Title: Arabidopsis thaliana At1g09480 (NAD(P)-binding Rossmann-fold superfamily protein)

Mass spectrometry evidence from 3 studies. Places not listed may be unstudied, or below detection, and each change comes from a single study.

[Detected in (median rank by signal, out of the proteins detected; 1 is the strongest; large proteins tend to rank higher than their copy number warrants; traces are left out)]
- root	#3000 of 7100 (2 studies, 2100 to 3900)

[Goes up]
- Arabidopsis thaliana plants; nitrogen starvation vs control with nitrogen, in atg5 knockout: 2.4× (n=4)
- Arabidopsis thaliana plants; nitrogen starvation vs control with nitrogen, in atg7 knockout: 2.7× (n=4)
- Arabidopsis thaliana plants; nitrogen starvation vs control with nitrogen, in atg8 nine-gene mutant: 3× (n=4)